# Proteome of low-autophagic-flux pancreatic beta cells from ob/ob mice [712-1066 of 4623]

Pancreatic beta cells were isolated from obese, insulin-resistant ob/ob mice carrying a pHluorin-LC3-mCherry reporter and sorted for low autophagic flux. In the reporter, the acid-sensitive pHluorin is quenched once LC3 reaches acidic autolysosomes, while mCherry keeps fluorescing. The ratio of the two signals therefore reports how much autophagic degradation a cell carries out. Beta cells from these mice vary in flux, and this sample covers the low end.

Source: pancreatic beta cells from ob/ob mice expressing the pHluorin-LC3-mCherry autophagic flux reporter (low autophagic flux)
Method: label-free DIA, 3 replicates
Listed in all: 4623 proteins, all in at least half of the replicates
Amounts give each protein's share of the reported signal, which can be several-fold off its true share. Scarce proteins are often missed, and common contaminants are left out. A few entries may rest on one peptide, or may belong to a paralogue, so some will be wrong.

712. Rnh1 – Ribonuclease inhibitor	0.022%
713. Ndufa2 – NADH dehydrogenase [ubiquinone] 1 alpha subcomplex subunit 2	0.022%
714. Ampd2 – AMP deaminase 2	0.022%
715. Cdipt – CDP-diacylglycerol--inositol 3-phosphatidyltransferase	0.022%
716. SKP1 – S-phase kinase-associated protein 1	0.022%
717. VPS4B/VPS4A – Vacuolar protein sorting-associated protein 4B	0.022%
718. Pld3 – 5'-3' exonuclease PLD3	0.022%
719. Gpd1 – Glycerol-3-phosphate dehydrogenase [NAD(+)], cytoplasmic	0.021%
720. Psmd1 – 26S proteasome non-ATPase regulatory subunit 1	0.021%
721. DDX39B – Spliceosome RNA helicase DDX39B	0.021%
722. Adk – Adenosine kinase	0.021%
723. Sri – Sorcin	0.021%
724. Dhx9 – ATP-dependent RNA helicase A	0.021%
725. Ranbp1 – Ran-specific GTPase-activating protein	0.021%
726. Taldo1 – Transaldolase	0.021%
727. SRSF2 – Serine/arginine-rich splicing factor 2	0.021%
728. Ckap4 – Cytoskeleton-associated protein 4	0.021%
729. H3-5/H3c1/H3c2/… – Histone H3.3C	0.021%
730. Hnrnpdl – Heterogeneous nuclear ribonucleoprotein D-like	0.021%
731. PSMC6 – 26S proteasome regulatory subunit 10B	0.021%
732. Pcsk1n – ProSAAS	0.021%
733. Ddx1 – ATP-dependent RNA helicase DDX1	0.021%
734. RPS15 – Small ribosomal subunit protein uS19	0.021%
735. Ndufa11 – NADH dehydrogenase [ubiquinone] 1 alpha subcomplex subunit 11	0.021%
736. ARPC5L – Actin-related protein 2/3 complex subunit 5-like protein	0.021%
737. Map1s – Microtubule-associated protein 1S	0.021%
738. Ddb1 – DNA damage-binding protein 1	0.021%
739. Atp5pf – ATP synthase peripheral stalk subunit F6, mitochondrial	0.021%
740. NRAS/KRAS – GTPase NRas	0.021%
741. Pcyox1 – Prenylcysteine oxidase 1	0.02%
742. Dpm1 – Dolichol-phosphate mannosyltransferase subunit 1	0.02%
743. Fech – Ferrochelatase, mitochondrial	0.02%
744. Ap2a1 – AP-2 complex subunit alpha-1	0.02%
745. Lamp2 – Lysosome-associated membrane glycoprotein 2	0.02%
746. Gns – N-acetylglucosamine-6-sulfatase	0.02%
747. C4b – Complement C4-B	0.02%
748. Eif3g – Eukaryotic translation initiation factor 3 subunit G	0.02%
749. Tpd52l2 – Tumor protein D54	0.02%
750. FUS – RNA-binding protein FUS	0.02%
751. Lars1 – Leucine--tRNA ligase, cytoplasmic	0.02%
752. Snap29 – Synaptosomal-associated protein 29	0.02%
753. Dpp3 – Dipeptidyl peptidase 3	0.02%
754. Psmc3 – 26S proteasome regulatory subunit 6A	0.02%
755. EIF4A1 – Eukaryotic initiation factor 4A-I	0.02%
756. Ptprn2 – Receptor-type tyrosine-protein phosphatase N2	0.02%
757. Ilf3 – Interleukin enhancer-binding factor 3	0.02%
758. Apob – Apolipoprotein B-100	0.02%
759. Gmppa – Mannose-1-phosphate guanylyltransferase regulatory subunit alpha	0.02%
760. Eif2s2 – Eukaryotic translation initiation factor 2 subunit 2	0.02%
761. Golt1b – Vesicle transport protein GOT1B	0.02%
762. Nrdc – Nardilysin	0.02%
763. NDUFAB1 – Acyl carrier protein, mitochondrial	0.02%
764. Ndufb7 – NADH dehydrogenase [ubiquinone] 1 beta subcomplex subunit 7	0.02%
765. Atp5f1c – ATP synthase F(1) complex subunit gamma, mitochondrial	0.02%
766. TMSB10 – Thymosin beta-10	0.02%
767. Hmgcl – Hydroxymethylglutaryl-CoA lyase, mitochondrial	0.02%
768. SETSIP/SET – Protein SETSIP	0.02%
769. Iars1 – Isoleucine--tRNA ligase, cytoplasmic	0.02%
770. Psmd3 – 26S proteasome non-ATPase regulatory subunit 3	0.02%
771. CAPZB – F-actin-capping protein subunit beta	0.02%
772. Glul – Glutamine synthetase	0.02%
773. Arpc5 – Actin-related protein 2/3 complex subunit 5	0.02%
774. Ivd – Isovaleryl-CoA dehydrogenase, mitochondrial	0.02%
775. IDH3G – Isocitrate dehydrogenase [NAD] subunit gamma, mitochondrial	0.02%
776. Ykt6 – Synaptobrevin homolog YKT6	0.02%
777. Actr1b – Beta-centractin	0.019%
778. Sqor – Sulfide:quinone oxidoreductase, mitochondrial	0.019%
779. Scly – Selenocysteine lyase	0.019%
780. Mettl26 – Methyltransferase-like 26	0.019%
781. Hdgf – Hepatoma-derived growth factor	0.019%
782. Sgsm1 – Small G protein signaling modulator 1	0.019%
783. Snx2/Snx1 – Sorting nexin-2	0.019%
784. Arpc1a – Actin-related protein 2/3 complex subunit 1A	0.019%
785. Usp4 – Ubiquitin carboxyl-terminal hydrolase 4	0.019%
786. Rida – 2-iminobutanoate/2-iminopropanoate deaminase	0.019%
787. Ndufb9 – NADH dehydrogenase [ubiquinone] 1 beta subcomplex subunit 9	0.019%
788. Gstm1 – Glutathione S-transferase Mu 1	0.019%
789. ILF2 – Interleukin enhancer-binding factor 2	0.019%
790. Hnrnph2 – Heterogeneous nuclear ribonucleoprotein H2	0.019%
791. Psmd12 – 26S proteasome non-ATPase regulatory subunit 12	0.019%
792. Cisd1 – CDGSH iron-sulfur domain-containing protein 1	0.019%
793. Impdh1 – Inosine-5'-monophosphate dehydrogenase 1	0.019%
794. Aarsd1 – Alanyl-tRNA editing protein Aarsd1	0.019%
795. Cox6a1 – Cytochrome c oxidase subunit 6A1, mitochondrial	0.019%
796. RAC1 – Ras-related C3 botulinum toxin substrate 1	0.019%
797. Srpra – Signal recognition particle receptor subunit alpha	0.019%
798. Mvp – Major vault protein	0.019%
799. S100a11 – Protein S100-A11	0.019%
800. Vars1 – Valine--tRNA ligase	0.019%
801. F5 – Coagulation factor V	0.019%
802. Stt3b – Dolichyl-diphosphooligosaccharide--protein glycosyltransferase subunit STT3B	0.019%
803. Prkacb – cAMP-dependent protein kinase catalytic subunit beta	0.019%
804. RBBP4 – Histone-binding protein RBBP4	0.019%
805. Psmc4 – 26S proteasome regulatory subunit 6B	0.018%
806. Ufd1 – Ubiquitin recognition factor in ER-associated degradation protein 1	0.018%
807. Slc35g2 – Solute carrier family 35 member G2	0.018%
808. Septin5 – Septin-5	0.018%
809. Lgals3bp – Galectin-3-binding protein	0.018%
810. Clu – Clusterin	0.018%
811. SELENOT – Thioredoxin reductase-like selenoprotein T	0.018%
812. Ctsd – Cathepsin D	0.018%
813. Eif2ak3 – Eukaryotic translation initiation factor 2-alpha kinase 3	0.018%
814. Gcdh – Glutaryl-CoA dehydrogenase, mitochondrial	0.018%
815. Uqcrq – Cytochrome b-c1 complex subunit 8	0.018%
816. Rtn4 – Reticulon-4	0.018%
817. Hnrnpf – Heterogeneous nuclear ribonucleoprotein F	0.018%
818. Csad – Cysteine sulfinic acid decarboxylase	0.018%
819. Mpi – Mannose-6-phosphate isomerase	0.018%
820. Uqcrc1 – Cytochrome b-c1 complex subunit 1, mitochondrial	0.018%
821. Rps21 – Small ribosomal subunit protein eS21	0.018%
822. Arfgef1 – Brefeldin A-inhibited guanine nucleotide-exchange protein 1	0.018%
823. IGF2 – Insulin-like growth factor 2	0.018%
824. Camk2b – Calcium/calmodulin-dependent protein kinase type II subunit beta	0.018%
825. Fam241b – Protein FAM241B	0.018%
826. Oxct1 – Succinyl-CoA:3-ketoacid coenzyme A transferase 1, mitochondrial	0.018%
827. NONO – Non-POU domain-containing octamer-binding protein	0.018%
828. ZNF207 – BUB3-interacting and GLEBS motif-containing protein ZNF207	0.018%
829. Dynlrb1 – Dynein light chain roadblock-type 1	0.018%
830. FBLN1 – Fibulin-1	0.018%
831. Tmx3 – Protein disulfide-isomerase TMX3	0.018%
832. Ruvbl1 – RuvB-like 1	0.018%
833. Cst3 – Cystatin-C	0.018%
834. Nap1l4 – Nucleosome assembly protein 1-like 4	0.018%
835. Ndufb4 – NADH dehydrogenase [ubiquinone] 1 beta subcomplex subunit 4	0.018%
836. Etfdh – Electron transfer flavoprotein-ubiquinone oxidoreductase, mitochondrial	0.018%
837. Eif4b – Eukaryotic translation initiation factor 4B	0.018%
838. Tollip – Toll-interacting protein	0.018%
839. Cdc42 – Cell division control protein 42 homolog	0.018%
840. UBE2K – Ubiquitin-conjugating enzyme E2 K	0.018%
841. UBA2 – SUMO-activating enzyme subunit 2	0.018%
842. Ctsa – Lysosomal protective protein	0.017%
843. Eif3h – Eukaryotic translation initiation factor 3 subunit H	0.017%
844. SNU13 – NHP2-like protein 1	0.017%
845. Ddx17 – Probable ATP-dependent RNA helicase DDX17	0.017%
846. Npepl1 – Probable aminopeptidase NPEPL1	0.017%
847. Ufc1 – Ubiquitin-fold modifier-conjugating enzyme 1	0.017%
848. Lap3 – Cytosol aminopeptidase	0.017%
849. PAFAH1B1 – Platelet-activating factor acetylhydrolase IB subunit beta	0.017%
850. Smap2 – Stromal membrane-associated protein 2	0.017%
851. SNRPD2 – Small nuclear ribonucleoprotein Sm D2	0.017%
852. Prpf19 – Pre-mRNA-processing factor 19	0.017%
853. Eci1 – Enoyl-CoA delta isomerase 1, mitochondrial	0.017%
854. Mia2 – Melanoma inhibitory activity protein 2	0.017%
855. RER1 – Protein RER1	0.017%
856. Gnai2/Gnai3 – Guanine nucleotide-binding protein G(i) subunit alpha-2	0.017%
857. Golph3 – Golgi phosphoprotein 3	0.017%
858. Drg2 – Developmentally-regulated GTP-binding protein 2	0.017%
859. Akr7a2 – Aflatoxin B1 aldehyde reductase member 2	0.017%
860. Ipo5 – Importin-5	0.017%
861. Alg2 – Alpha-1,3/1,6-mannosyltransferase ALG2	0.017%
862. RPL19 – Large ribosomal subunit protein eL19	0.017%
863. Calb1 – Calbindin	0.017%
864. EIF3E – Eukaryotic translation initiation factor 3 subunit E	0.017%
865. Ap3d1 – AP-3 complex subunit delta-1	0.017%
866. Mtmr6 – Phosphatidylinositol-3,5-bisphosphate 3-phosphatase MTMR6	0.017%
867. Pdcd6ip – Programmed cell death 6-interacting protein	0.017%
868. Cbr3 – Carbonyl reductase [NADPH] 3	0.017%
869. Hars1 – Histidine--tRNA ligase, cytoplasmic	0.017%
870. ARF6 – ADP-ribosylation factor 6	0.017%
871. Tkt – Transketolase	0.017%
872. Msi2 – RNA-binding protein Musashi homolog 2	0.017%
873. Gcn1 – Stalled ribosome sensor GCN1	0.017%
874. Prkaca/Prkacb – cAMP-dependent protein kinase catalytic subunit alpha	0.017%
875. Vat1l – Synaptic vesicle membrane protein VAT-1 homolog-like	0.017%
876. Spr – Sepiapterin reductase	0.017%
877. Safb – Scaffold attachment factor B1	0.017%
878. Otub1 – Ubiquitin thioesterase OTUB1	0.016%
879. Tm9sf1 – Transmembrane 9 superfamily member 1	0.016%
880. Ruvbl2 – RuvB-like 2	0.016%
881. Nceh1 – Neutral cholesterol ester hydrolase 1	0.016%
882. Rabl6 – Rab-like protein 6	0.016%
883. Sfxn1 – Sideroflexin-1	0.016%
884. RPL36A – Large ribosomal subunit protein eL42	0.016%
885. POLR2B – DNA-directed RNA polymerase II subunit RPB2	0.016%
886. Ahsg – Alpha-2-HS-glycoprotein	0.016%
887. Slc30a8 – Proton-coupled zinc antiporter SLC30A8	0.016%
888. Snrnp70 – U1 small nuclear ribonucleoprotein 70 kDa	0.016%
889. Ap2a2 – AP-2 complex subunit alpha-2	0.016%
890. Umps – Uridine 5'-monophosphate synthase	0.016%
891. Srp19 – Signal recognition particle 19 kDa protein	0.016%
892. Rab21 – Ras-related protein Rab-21	0.016%
893. Atp6v1g1 – V-type proton ATPase subunit G 1	0.016%
894. Glb1 – Beta-galactosidase	0.016%
895. Ak3 – GTP:AMP phosphotransferase AK3, mitochondrial	0.016%
896. Ndufb3 – NADH dehydrogenase [ubiquinone] 1 beta subcomplex subunit 3	0.016%
897. F10 – Coagulation factor X	0.016%
898. Arfgef3 – Brefeldin A-inhibited guanine nucleotide-exchange protein 3	0.016%
899. Mttp – Microsomal triglyceride transfer protein large subunit	0.016%
900. Cbx5 – Chromobox protein homolog 5	0.016%
901. Api5 – Apoptosis inhibitor 5	0.016%
902. Map1b – Microtubule-associated protein 1B	0.016%
903. Ssb – Lupus La protein homolog	0.016%
904. Ndufa8 – NADH dehydrogenase [ubiquinone] 1 alpha subcomplex subunit 8	0.016%
905. Lmnb2 – Lamin-B2	0.016%
906. Sphkap – A-kinase anchor protein SPHKAP	0.016%
907. DYNLL2 – Dynein light chain 2, cytoplasmic	0.016%
908. Acaa2 – 3-ketoacyl-CoA thiolase, mitochondrial	0.016%
909. Hgfac – Hepatocyte growth factor activator serine protease	0.016%
910. Pfas – Phosphoribosylformylglycinamidine synthase	0.016%
911. Cct5 – T-complex protein 1 subunit epsilon	0.016%
912. Eftud2 – 116 kDa U5 small nuclear ribonucleoprotein component	0.016%
913. Jpt2 – Jupiter microtubule associated homolog 2	0.016%
914. RPS17 – Small ribosomal subunit protein eS17	0.016%
915. Pon3 – Serum paraoxonase/lactonase 3	0.016%
916. Epcam – Epithelial cell adhesion molecule	0.016%
917. Cadps – Calcium-dependent secretion activator 1	0.016%
918. Cisd2 – CDGSH iron-sulfur domain-containing protein 2	0.016%
919. Ica1 – Islet cell autoantigen 1	0.016%
920. Nt5c – 5'(3')-deoxyribonucleotidase, cytosolic type	0.016%
921. Cbr4 – 3-oxoacyl-[acyl-carrier-protein] reductase	0.015%
922. Pgp – Glycerol-3-phosphate phosphatase	0.015%
923. AHCYL1/AHCYL2 – S-adenosylhomocysteine hydrolase-like protein 1	0.015%
924. Tmem163 – Transmembrane protein 163	0.015%
925. Mtap – S-methyl-5'-thioadenosine phosphorylase	0.015%
926. Cdk5rap3 – CDK5 regulatory subunit-associated protein 3	0.015%
927. Eif3d – Eukaryotic translation initiation factor 3 subunit D	0.015%
928. Asah1 – Acid ceramidase	0.015%
929. LACTB – Serine beta-lactamase-like protein LACTB, mitochondrial	0.015%
930. Kif5c/Kif5b – Kinesin heavy chain isoform 5C	0.015%
931. Sarnp – SAP domain-containing ribonucleoprotein	0.015%
932. Galnt1 – Polypeptide N-acetylgalactosaminyltransferase 1	0.015%
933. NUDT3 – Diphosphoinositol polyphosphate phosphohydrolase 1	0.015%
934. Cndp2 – Cytosolic non-specific dipeptidase	0.015%
935. Rad23b – UV excision repair protein RAD23 homolog B	0.015%
936. GET4 – Golgi to ER traffic protein 4 homolog	0.015%
937. Sdr39u1 – Epimerase family protein SDR39U1	0.015%
938. Atp6v1c1 – V-type proton ATPase subunit C 1	0.015%
939. Ncln – BOS complex subunit NCLN	0.015%
940. Pnp – Purine nucleoside phosphorylase	0.015%
941. Dglucy – D-glutamate cyclase, mitochondrial	0.015%
942. Gps1 – COP9 signalosome complex subunit 1	0.015%
943. Rhot1 – Mitochondrial Rho GTPase 1	0.015%
944. Cbr1 – Carbonyl reductase [NADPH] 1	0.015%
945. Gfus – GDP-L-fucose synthase	0.015%
946. Arfip2 – Arfaptin-2	0.015%
947. Elapor1 – Endosome/lysosome-associated apoptosis and autophagy regulator 1	0.015%
948. Vkorc1l1 – Vitamin K epoxide reductase complex subunit 1-like protein 1	0.015%
949. Jup – Junction plakoglobin	0.015%
950. Ppp1ca – Serine/threonine-protein phosphatase PP1-alpha catalytic subunit	0.015%
951. Aldh2 – Aldehyde dehydrogenase, mitochondrial	0.015%
952. Slc38a10 – Solute carrier family 38 member 10	0.015%
953. Mtdh – Protein LYRIC	0.015%
954. Dync1li1 – Cytoplasmic dynein 1 light intermediate chain 1	0.015%
955. Glg1 – Golgi apparatus protein 1	0.015%
956. Gnaz – Guanine nucleotide-binding protein G(z) subunit alpha	0.015%
957. Mapk3 – Mitogen-activated protein kinase 3	0.015%
958. U2AF2 – Splicing factor U2AF 65 kDa subunit	0.015%
959. RNPS1 – RNA-binding protein with serine-rich domain 1	0.015%
960. Parp1 – Poly [ADP-ribose] polymerase 1	0.015%
961. Rab3b – Ras-related protein Rab-3B	0.015%
962. Pbdc1 – Protein PBDC1	0.015%
963. Eif3l – Eukaryotic translation initiation factor 3 subunit L	0.015%
964. Nt5c3a – Cytosolic 5'-nucleotidase 3A	0.015%
965. Gpx4 – Phospholipid hydroperoxide glutathione peroxidase GPX4	0.015%
966. Uqcrb – Cytochrome b-c1 complex subunit 7	0.015%
967. Tsn – Translin	0.015%
968. FGB – Fibrinogen beta chain	0.015%
969. Coa3 – Cytochrome c oxidase assembly factor 3 homolog, mitochondrial	0.015%
970. H1-5 – Histone H1.5	0.015%
971. Lztfl1 – Leucine zipper transcription factor-like protein 1	0.015%
972. Vamp3/Vamp2 – Vesicle-associated membrane protein 3	0.015%
973. Nck1 – SH2/SH3 adapter protein Nck1	0.015%
974. Hpcal1 – Hippocalcin-like protein 1	0.014%
975. Hdhd2 – Haloacid dehalogenase-like hydrolase domain-containing protein 2	0.014%
976. Sez6l2 – Seizure 6-like protein 2	0.014%
977. Psme1 – Proteasome activator complex subunit 1	0.014%
978. Rph3al – Rab effector Noc2	0.014%
979. Abcd3 – ATP-binding cassette sub-family D member 3	0.014%
980. Cnpy3 – Protein canopy homolog 3	0.014%
981. LSM3 – U6 snRNA-associated Sm-like protein LSm3	0.014%
982. SNX3 – Sorting nexin-3	0.014%
983. Txnl1 – Thioredoxin-like protein 1	0.014%
984. Alyref – THO complex subunit 4	0.014%
985. Man2a1 – Alpha-mannosidase 2	0.014%
986. Kif5b – Kinesin-1 heavy chain	0.014%
987. ABCC9/ABCC8 – ATP-binding cassette sub-family C member 9	0.014%
988. Eif4g3 – Eukaryotic translation initiation factor 4 gamma 3	0.014%
989. Plaa – Phospholipase A-2-activating protein	0.014%
990. Ide – Insulin-degrading enzyme	0.014%
991. Pls3 – Plastin-3	0.014%
992. G6pdx – Glucose-6-phosphate 1-dehydrogenase X	0.014%
993. Mccc2 – Methylcrotonoyl-CoA carboxylase beta chain, mitochondrial	0.014%
994. Alg5 – Dolichyl-phosphate beta-glucosyltransferase	0.014%
995. Elp3 – Elongator complex protein 3	0.014%
996. Psap – Prosaposin	0.014%
997. Myo5a – Unconventional myosin-Va	0.014%
998. Cotl1 – Coactosin-like protein	0.014%
999. Hdac6 – Protein deacetylase HDAC6	0.014%
1000. Usp5 – Ubiquitin carboxyl-terminal hydrolase 5	0.014%
1001. Coasy – Bifunctional coenzyme A synthase	0.014%
1002. As3mt – Arsenite methyltransferase	0.014%
1003. Tmem126a – Transmembrane protein 126A	0.014%
1004. Crkl – Crk-like protein	0.014%
1005. Acad9 – Complex I assembly factor ACAD9, mitochondrial	0.014%
1006. Chmp5 – Charged multivesicular body protein 5	0.014%
1007. Bphl – Serine hydrolase BPHL	0.014%
1008. LSM8 – U6 snRNA-associated Sm-like protein LSm8	0.014%
1009. Ndufa12 – NADH dehydrogenase [ubiquinone] 1 alpha subcomplex subunit 12	0.014%
1010. Aars1 – Alanine--tRNA ligase, cytoplasmic	0.014%
1011. Rmdn1 – Regulator of microtubule dynamics protein 1	0.014%
1012. Tmem43 – Transmembrane protein 43	0.014%
1013. Agpat1 – 1-acyl-sn-glycerol-3-phosphate acyltransferase alpha	0.014%
1014. Dhrs7 – Dehydrogenase/reductase SDR family member 7	0.014%
1015. Psmb7 – Proteasome subunit beta type-7	0.014%
1016. Tmem33 – Transmembrane protein 33	0.014%
1017. Ago4/Ago3/Ago2/… – Protein argonaute-4	0.014%
1018. Tomm70 – Mitochondrial import receptor subunit TOM70	0.014%
1019. Ptpn6 – Tyrosine-protein phosphatase non-receptor type 6	0.014%
1020. Tmx1 – Thioredoxin-related transmembrane protein 1	0.014%
1021. Pcbd1 – Pterin-4-alpha-carbinolamine dehydratase	0.014%
1022. COL3A1 – Collagen alpha-1(III) chain	0.014%
1023. Psmd2 – 26S proteasome non-ATPase regulatory subunit 2	0.014%
1024. SLC30A7 – Zinc transporter 7	0.014%
1025. Fxr1 – RNA-binding protein FXR1	0.014%
1026. Dctn1 – Dynactin subunit 1	0.014%
1027. Luc7l2 – Putative RNA-binding protein Luc7-like 2	0.014%
1028. NUTF2 – Nuclear transport factor 2	0.013%
1029. Usp14 – Ubiquitin carboxyl-terminal hydrolase 14	0.013%
1030. Man2b1 – Lysosomal alpha-mannosidase	0.013%
1031. Sec11c – Signal peptidase complex catalytic subunit SEC11C	0.013%
1032. Hexb – Beta-hexosaminidase subunit beta	0.013%
1033. Magt1 – Dolichyl-diphosphooligosaccharide--protein glycosyltransferase subunit MAGT1	0.013%
1034. Cars1 – Cysteine--tRNA ligase, cytoplasmic	0.013%
1035. Sdhc – Succinate dehydrogenase cytochrome b560 subunit, mitochondrial	0.013%
1036. Reep6 – Receptor expression-enhancing protein 6	0.013%
1037. Aldh3a2 – Aldehyde dehydrogenase family 3 member A2	0.013%
1038. Cul3 – Cullin-3	0.013%
1039. RAB1A – Ras-related protein Rab-1A	0.013%
1040. Tmem263 – Transmembrane protein 263	0.013%
1041. MTA2 – Metastasis-associated protein MTA2	0.013%
1042. Tomm40 – Mitochondrial import receptor subunit TOM40 homolog	0.013%
1043. BZW1 – eIF5-mimic protein 2	0.013%
1044. Rpl3 – Large ribosomal subunit protein uL3	0.013%
1045. Stx12 – Syntaxin-12	0.013%
1046. Septin11 – Septin-11	0.013%
1047. Psmb8 – Proteasome subunit beta type-8	0.013%
1048. Ahsa1 – Activator of 90 kDa heat shock protein ATPase homolog 1	0.013%
1049. Pitpna/Pitpnb – Phosphatidylinositol transfer protein alpha isoform	0.013%
1050. Pfkm – ATP-dependent 6-phosphofructokinase, muscle type	0.013%
1051. Yars1 – Tyrosine--tRNA ligase, cytoplasmic	0.013%
1052. Armc10 – Armadillo repeat-containing protein 10	0.013%
1053. Rbm47 – RNA-binding protein 47	0.013%
1054. Scrn1 – Secernin-1	0.013%
1055. Myo6 – Unconventional myosin-VI	0.013%
1056. STAG1 – Cohesin subunit SA-1	0.013%
1057. SEC61A1 – Protein transport protein Sec61 subunit alpha isoform 1	0.013%
1058. Dnm2 – Dynamin-2	0.013%
1059. Dis3l2 – DIS3-like exonuclease 2	0.013%
1060. Aass – Alpha-aminoadipic semialdehyde synthase, mitochondrial	0.013%
1061. Papss1 – Bifunctional 3'-phosphoadenosine 5'-phosphosulfate synthase 1	0.013%
1062. Pycr3 – Pyrroline-5-carboxylate reductase 3	0.013%
1063. COPS2 – COP9 signalosome complex subunit 2	0.013%
1064. Galns – N-acetylgalactosamine-6-sulfatase	0.013%
1065. PIN1 – Peptidyl-prolyl cis-trans isomerase NIMA-interacting 1	0.013%
1066. Ywhab – 14-3-3 protein beta/alpha	0.013%